Title: Chlorocebus sabaeus HSPH1, Heat shock protein family H (Hsp110) member 1 [A0A0D9RZC5]

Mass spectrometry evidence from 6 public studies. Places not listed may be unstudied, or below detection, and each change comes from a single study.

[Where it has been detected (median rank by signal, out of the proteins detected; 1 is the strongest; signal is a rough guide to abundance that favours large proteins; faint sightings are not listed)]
Vero E6 cells (Chlorocebus sabaeus with Severe acute respiratory syndrome coronavirus 2) — #230 of 4300 (5 studies, 220 to 530)
COS-7 cells — #400 of 7900 (1 study)
Vero E6 cells — #560 of 5100 (2 studies, 410 to 700)